== VIT_14s0108g00080 (V-type proton ATPase subunit), Vitis vinifera ==

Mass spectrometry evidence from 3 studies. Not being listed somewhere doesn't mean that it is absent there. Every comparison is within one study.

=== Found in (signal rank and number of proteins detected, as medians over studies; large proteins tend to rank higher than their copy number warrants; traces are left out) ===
berry mesocarp	#360 of 1400 (1 study)
berry skin	#550 of 1000 (1 study)
berry skin (Vitis vinifera with Vitis berlandieri with Vitis riparia)	#600 of 1000 (1 study)
leaf petiole (Vitis vinifera with Grapevine red blotch virus)	#1400 of 4000 (1 study)
leaf petiole	#1400 of 3900 (1 study)
young leaf (Vitis vinifera with Grapevine red blotch virus)	#1300 of 2400 (1 study)
young leaf	#1400 of 2400 (1 study)
leaf (Vitis vinifera with Grapevine red blotch virus)	#1900 of 3000 (1 study)
leaf	#1900 of 2900 (1 study)

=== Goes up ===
post-veraison vs pre-veraison — berry mesocarp of Niagara Rosada grapevine — 1.5x (n=3)